# Cavia porcellus ITGB5 (Integrin beta)

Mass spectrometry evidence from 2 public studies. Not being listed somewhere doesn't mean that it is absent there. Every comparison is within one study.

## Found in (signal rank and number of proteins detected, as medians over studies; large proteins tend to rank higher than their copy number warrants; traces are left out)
sclera	#510 of 6100 (1 study)
choroid	#720 of 6700 (1 study)
retina	#2300 of 6600 (1 study)

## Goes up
aortic constriction plus isoproterenol heart failure vs sham control, in left ventricle free wall of guinea pig hearts: 1.4-fold (n=4)